Title: Rattus norvegicus Anapc2 Anaphase-promoting complex subunit 2

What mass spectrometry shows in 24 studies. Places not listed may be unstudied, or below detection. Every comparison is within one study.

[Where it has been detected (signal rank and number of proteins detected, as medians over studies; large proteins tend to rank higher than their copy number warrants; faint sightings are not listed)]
cultured neuronal cells: #340 of 6300 (1 study)
heart primordium: #1300 of 7200 (1 study)
primitive heart tube: #1500 of 7100 (1 study)
RCS cells: #1300 of 3400 (1 study)
bone marrow mesenchymal stromal cells: #2000 of 7300 (1 study)
astrocytes: #1700 of 3700 (1 study)
NR8383 cells: #2200 of 6000 (1 study)
INS-1E cells: #3000 of 10000 (1 study)
Sertoli cells: #2300 of 4400 (1 study)
neurointermediate lobe of pituitary: #3100 of 7400 (2 studies, 2900 to 3300)
thymus: #2300 of 3800 (1 study)
cortical neurons: #2500 of 4700 (1 study)
PC12 cells: #2400 of 3700 (2 studies, 2400 to 2500)
right atrium: #3300 of 5700 (1 study)
left ventricle: #3300 of 5400 (1 study)
nucleus accumbens: #3100 of 4600 (1 study)
INS-1 cells: #3300 of 5000 (1 study)
left atrium: #3700 of 5600 (1 study)
hippocampus: #4500 of 8000 (3 studies, 3700 to 4600)
heart: #4200 of 6700 (1 study)
frontal cortex: #4200 of 6700 (1 study)
glomerulus: #4200 of 6200 (1 study)
spinal cord: #4700 of 7100 (1 study)

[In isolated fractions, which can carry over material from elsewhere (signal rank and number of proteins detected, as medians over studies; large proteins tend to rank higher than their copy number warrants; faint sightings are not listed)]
INS-1E cells, membranes: #2600 of 9300 (1 study)

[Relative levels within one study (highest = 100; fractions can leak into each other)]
fractions of INS-1E cells: cytoplasm 100, membranes 82, whole 70, nucleus 36

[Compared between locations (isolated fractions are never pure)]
nucleus vs total lysate — Rattus norvegicus INS-1E cells — 2x lower (n=3)